# C8B (Complement component 8 subunit beta) in Bos taurus [F1N102]

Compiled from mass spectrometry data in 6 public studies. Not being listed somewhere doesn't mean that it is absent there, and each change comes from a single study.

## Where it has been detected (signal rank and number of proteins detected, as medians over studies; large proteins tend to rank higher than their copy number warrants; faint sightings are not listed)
blood plasma; #100 of 220 (2 studies, 87 to 120)
submandibular gland; #1800 of 3100 (1 study)
testis; #2600 of 4400 (1 study)
kidney; #3300 of 5200 (1 study)

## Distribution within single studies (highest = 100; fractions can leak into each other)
ovarian medulla decellularized extracellular matrix 100, ovarian cortex decellularized extracellular matrix 90, endometrium decellularized extracellular matrix 40, oviduct decellularized extracellular matrix 17

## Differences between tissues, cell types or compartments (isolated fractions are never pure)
endometrium vs oviduct, in Bos taurus decellularized extracellular matrix: 2x higher (n=10)